# PLBD1 (Phospholipase B-like 1), Homo sapiens (entries 1 to 182 of 365)

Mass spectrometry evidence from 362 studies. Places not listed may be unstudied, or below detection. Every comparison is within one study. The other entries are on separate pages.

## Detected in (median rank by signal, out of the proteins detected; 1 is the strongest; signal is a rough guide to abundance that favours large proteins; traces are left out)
  OVCAR-3 cells; no. 240 of 7300 (1 study)
  blood neutrophils; no. 170 of 3500 (10 studies, middle half 140 to 190)
  OV231 cells; no. 300 of 7200 (1 study)
  sputum; no. 110 of 960 (3 studies, 99 to 380)
  neutrophils; no. 200 of 2900 (5 studies, 88 to 1000)
  uterine fluid; no. 230 of 2400 (1 study)
  stratum corneum; no. 280 of 3500 (1 study)
  monocytes (Homo sapiens with Zika virus); no. 270 of 2800 (1 study)
  skin epidermis; no. 86 of 240 (1 study)
  dental calculus (microbial community with Homo sapiens); no. 59 of 100 (1 study)
  intermediate monocytes; no. 390 of 4100 (1 study)
  gingival crevicular fluid; no. 230 of 880 (1 study)
  monocytes; no. 460 of 2900 (4 studies, 210 to 760)
  pelvis; no. 650 of 5400 (1 study)
  kidney stone; no. 180 of 400 (1 study)
  vagina (microbial community with Homo sapiens); no. 220 of 520 (1 study)
  trophectoderm-like cells; no. 890 of 8600 (1 study)
  pleura; no. 740 of 5500 (1 study)
  vertebra; no. 780 of 5700 (1 study)
  2102Ep cells; no. 600 of 3200 (1 study)
  retinal pigment epithelium; no. 930 of 7100 (1 study)
  arterial media; no. 290 of 670 (1 study)
  gingival crevicular fluid (Homo sapiens with microbial community); no. 560 of 2500 (1 study)
  naive pluripotent stem cells; no. 760 of 4300 (1 study)
  skull; no. 760 of 4200 (2 studies, 540 to 980)
  iPSC-derived microglia; no. 840 of 4800 (4 studies, 360 to 1100)
  sweat; no. 370 of 920 (2 studies, 360 to 380)
  stool; no. 240 of 370 (1 study)
  OV81.2 cells; no. 1100 of 7200 (1 study)
  intracranial artery; no. 270 of 420 (1 study)
  surgical drain fluid; no. 580 of 1700 (1 study)
  circulating osteoprogenitor cells; no. 750 of 2900 (1 study)
  leukocytes; no. 420 of 880 (1 study)
  wound fluid; no. 400 of 750 (1 study)
  Capan-2 cells; no. 880 of 3600 (2 studies, 660 to 1100)
  monocyte-derived mature dendritic cells (Homo sapiens with Human alphaherpesvirus 2); no. 930 of 3900 (1 study)
  bronchoalveolar lavage fluid; no. 660 of 2000 (3 studies, 180 to 1300)
  feces; no. 370 of 610 (1 study)
  saliva (microbial community with Homo sapiens); no. 510 of 1100 (1 study)
  rectal cancer; no. 980 of 4000 (1 study)
  saliva; no. 420 of 740 (3 studies, 250 to 440)
  vertebra bone marrow; no. 1200 of 5400 (1 study)
  feces (microbial community with Homo sapiens); no. 870 of 3000 (1 study)
  vertebral bone marrow; no. 450 of 760 (1 study)
  cardiac organoids; no. 1200 of 5000 (2 studies, 720 to 1600)
  monocyte-derived mature dendritic cells (Homo sapiens with Human alphaherpesvirus 1); no. 1000 of 3900 (1 study)
  PEO1 cells; no. 1300 of 6300 (1 study)
  gastric tumor stroma; no. 650 of 1500 (1 study)
  patient-derived tumoroids; no. 1400 of 6600 (1 study)
  liver metastasis; no. 1400 of 7000 (1 study)
  pancreatic tumor; no. 1200 of 5100 (4 studies, 1200 to 1600)
  monocyte-derived macrophages; no. 1000 of 3400 (9 studies, middle half 860 to 1100)
  monocyte-derived mature dendritic cells; no. 1100 of 3900 (1 study)
  alveoli; no. 680 of 1400 (1 study)
  iPSC-derived retinal pigment epithelium; no. 1600 of 7600 (1 study)
  drain fluid; no. 720 of 1500 (1 study)
  gastric tumor tissue; no. 730 of 1500 (1 study)
  KM12SM cells; no. 1500 of 6700 (1 study)
  soleus muscle; no. 1200 of 3600 (1 study)
  T cells; no. 1000 of 2700 (2 studies, 870 to 1200)
  head and neck squamous cell carcinoma tumor; no. 1900 of 9200 (1 study)
  low-density neutrophils; no. 1100 of 3200 (1 study)
  thrombus; no. 840 of 1800 (2 studies, 510 to 1200)
  monocyte-derived dendritic cells; no. 950 of 2100 (1 study)
  SNU-C5 cells (Homo sapiens with Escherichia coli); no. 2000 of 9100 (1 study)
  skin tumor; no. 1700 of 6500 (1 study)
  small airway; no. 1100 of 2600 (1 study)
  intestine; no. 1100 of 2600 (1 study)
  spleen; no. 1200 of 3200 (1 study)
  urinary bladder; no. 1400 of 4600 (1 study)
  bile duct; no. 1500 of 4600 (1 study)
  skin organoid epidermis; no. 1900 of 7100 (1 study)
  lung; no. 1500 of 4600 (6 studies, 710 to 3100)
  colorectal tumor; no. 1400 of 4000 (5 studies, 1200 to 1900)
  SNU-C5 cells; no. 2000 of 8000 (1 study)
  MDA-MB-415 cells; no. 1400 of 4000 (1 study)
  sonicate fluid; no. 1200 of 2700 (1 study)
  AsPC-1 cells; no. 1500 of 4000 (3 studies, 1300 to 3000)
  tubulointerstitium; no. 830 of 1300 (1 study)
  macrophages; no. 1400 of 3600 (2 studies, 850 to 2000)
  esophagus; no. 1800 of 5900 (2 studies, 1100 to 2500)
  ocular surface; no. 940 of 1600 (1 study)
  myocardium; no. 1800 of 6000 (1 study)
  sperm; no. 1500 of 3800 (4 studies, 1400 to 2200)
  peripheral blood AML blasts; no. 1800 of 5500 (1 study)
  epithelium overlying fibroblastic foci; no. 1200 of 2500 (1 study)
  nasal secretions; no. 900 of 1400 (1 study)
  metastatic pancreatic ductal adenocarcinoma tumor; no. 2100 of 7000 (1 study)
  induced hepatocytes; no. 1900 of 5900 (1 study)
  mature monocyte-derived dendritic cells (Homo sapiens with human herpesvirus 2); no. 1500 of 3800 (1 study)
  mural thrombus; no. 1100 of 1700 (1 study)
  pancreatic ductal adenocarcinoma xenograft (Homo sapiens with Mus musculus); no. 1300 of 2800 (1 study)
  BT-549 cells; no. 2200 of 7200 (2 studies, 1500 to 2900)
  transplanted colon organoids; no. 2100 of 6700 (1 study)
  KM12 cells; no. 1900 of 5500 (2 studies, 1200 to 2600)
  MO3.13 cells; no. 1400 of 3100 (1 study)
  CD8+ T cells; no. 1200 of 2100 (1 study)
  epidermis of skin equivalent; no. 1600 of 3700 (1 study)
  lung tumor; no. 2000 of 5700 (4 studies, 1400 to 4200)
  stem cell-derived cardiomyocyte aggregates; no. 1700 of 4000 (1 study)
  naive B cells; no. 1200 of 1800 (1 study)
  KM12C cells; no. 2200 of 6800 (1 study)
  BT-20 cells; no. 2100 of 6000 (2 studies, 1900 to 2300)
  KM12L4a cells; no. 2100 of 5600 (1 study)
  SUIT-2.028 cells; no. 1200 of 1700 (1 study)
  mature monocyte-derived dendritic cells (Homo sapiens with human herpesvirus 1); no. 1700 of 3800 (1 study)
  colorectal adenoma; no. 2000 of 5200 (2 studies, 1100 to 2900)
  H1299 cells; no. 2400 of 7500 (2 studies, 2100 to 2800)
  synovial membrane; no. 2400 of 7000 (1 study)
  peripheral blood leukemia cells; no. 2100 of 5600 (2 studies, 1900 to 2400)
  epidermis; no. 1200 of 1900 (1 study)
  pelvis bone marrow; no. 2200 of 5500 (1 study)
  anus; no. 1500 of 2600 (1 study)
  pancreatic duct-like organoids; no. 1900 of 4200 (1 study)
  gastric cancer cell lines; no. 2600 of 7500 (1 study)
  colon mucosa; no. 1800 of 3700 (4 studies, 1600 to 2200)
  peripheral blood mononuclear cells; no. 2300 of 5900 (5 studies, 780 to 4000)
  Huh7 cells; no. 2600 of 7500 (8 studies, middle half 2300 to 2900)
  amniotic fluid cells; no. 1600 of 2700 (1 study)
  HPAF-II cells; no. 1900 of 3800 (2 studies, 1800 to 2000)
  iPSC-derived cardiomyocytes; no. 2900 of 8800 (2 studies, 2500 to 3300)
  skin; no. 1800 of 3400 (9 studies, middle half 950 to 2200)
  colon; no. 2100 of 4600 (4 studies, 1000 to 2300)
  pancreas; no. 2500 of 6300 (2 studies)
  pancreatic stroma; no. 2300 of 5300 (1 study)
  pancreatic cancer cell lines; no. 1900 of 3500 (1 study)
  nasal epithelium ALI culture; no. 2100 of 4300 (1 study)
  hepatocyte-like cells; no. 1800 of 3300 (1 study)
  nasal epithelium ALI culture (Homo sapiens with Severe acute respiratory syndrome coronavirus 2); no. 2100 of 4300 (1 study)
  colorectal cancer organoids; no. 2600 of 6300 (2 studies, 1300 to 3900)
  Huh7 cells (Homo sapiens with MERS coronavirus); no. 2700 of 6900 (1 study)
  mature monocyte-derived dendritic cells; no. 2000 of 3800 (1 study)
  liver; no. 2300 of 4900 (12 studies, middle half 1600 to 2900)
  Hs 766T cells; no. 1700 of 2700 (1 study)
  ovarian carcinoma; no. 2200 of 4400 (1 study)
  proximal tubular epithelial cells; no. 2700 of 6400 (1 study)
  oral squamous cell carcinoma; no. 2300 of 4600 (1 study)
  ileum; no. 2100 of 3500 (1 study)
  skull bone marrow; no. 2300 of 4300 (1 study)
  kidney tubules; no. 2500 of 5000 (1 study)
  HPAC cells; no. 2800 of 6100 (1 study)
  diffuse intrinsic pontine glioma cells; no. 2200 of 3800 (1 study)
  honeycomb cyst airway; no. 2100 of 3500 (1 study)
  MIA PaCa-2 cells; no. 2700 of 5600 (10 studies, middle half 1900 to 3100)
  Panc 10.05 cells; no. 2600 of 5500 (1 study)
  UM-UC-3 cells; no. 2300 of 4100 (2 studies, 2100 to 2500)
  breast tumor; no. 2200 of 3800 (4 studies, 1400 to 3400)
  tear fluid; no. 2000 of 3100 (3 studies, 1600 to 2200)
  Huh7 cells (Homo sapiens with SARS coronavirus); no. 3000 of 6500 (1 study)
  exocrine pancreas parenchyma; no. 2900 of 5900 (1 study)
  colon goblet cells; no. 3100 of 6800 (1 study)
  Huh7 cells (Homo sapiens with Severe acute respiratory syndrome coronavirus 2); no. 3300 of 7600 (1 study)
  SW1463 cells; no. 3500 of 8600 (1 study)
  thyroid gland; no. 2400 of 4000 (1 study)
  hESC-derived organoids; no. 3200 of 7200 (1 study)
  temporal artery; no. 2500 of 4200 (1 study)
  SU.86.86 cells; no. 3400 of 7900 (1 study)
  NCI-H838 cells; no. 2200 of 3100 (1 study)
  mobilized peripheral blood CD34+ cells; no. 3500 of 8300 (1 study)
  exocrine pancreas; no. 3000 of 5800 (2 studies, 2800 to 3100)
  SW48 cells; no. 2300 of 3400 (1 study)
  BxPC-3 cells; no. 2300 of 3400 (2 studies, 2200 to 2300)
  Calu-3 cells; no. 3400 of 7400 (2 studies, 2800 to 3900)
  cervical squamous cell carcinoma cells; no. 3100 of 6300 (1 study)
  EGI-1 cells; no. 3000 of 5800 (1 study)
  acute myeloid leukemia cells; no. 2600 of 4300 (1 study)
  ovarian tumor; no. 3400 of 7300 (3 studies, 2900 to 4600)
  bone marrow plasma cells; no. 3100 of 5900 (1 study)
  RD cells; no. 3500 of 7700 (2 studies, 2800 to 4200)
  induced pluripotent stem cells; no. 3500 of 7800 (9 studies, middle half 2800 to 4600)
  melanoma; no. 3100 of 6100 (2 studies, 2200 to 4000)
  NCI-H1568 cells; no. 3400 of 7200 (1 study)
  NT2-D1 cells; no. 2800 of 4800 (1 study)
  brain; no. 3200 of 6300 (1 study)
  Calu-3 cells (Homo sapiens with Severe acute respiratory syndrome coronavirus 2); no. 3500 of 7400 (3 studies, 3300 to 3900)
  thoracic aorta; no. 3400 of 6800 (1 study)
  HCT-15 cells; no. 3000 of 5400 (1 study)
  MCF7 cells; no. 3600 of 7800 (7 studies, 1900 to 4700)
  BeWo b30 cells; no. 2600 of 4000 (1 study)
  iPSC-derived macrophages; no. 2800 of 4500 (4 studies, 2100 to 3800)
  RH36 cells; no. 2800 of 4300 (1 study)
  lentoid bodies; no. 4000 of 8700 (1 study)